Rv3230c, NADPH oxidoreductase, Mycobacterium tuberculosis

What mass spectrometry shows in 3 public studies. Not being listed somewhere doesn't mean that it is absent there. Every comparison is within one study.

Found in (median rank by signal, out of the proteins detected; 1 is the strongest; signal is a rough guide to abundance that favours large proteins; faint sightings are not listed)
cultured cells: no. 1300 of 2200 (2 studies, 1100 to 1500)

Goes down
cell lysate of Mycobacterium tuberculosis clinical isolate S169 cultures | acid stress pH 4.5 vs pH 6.5 | 2-fold (n=3)
cell pellets of Mycobacterium tuberculosis cultures | streptomycin and telaprevir vs streptomycin alone | 3.4-fold (n=3)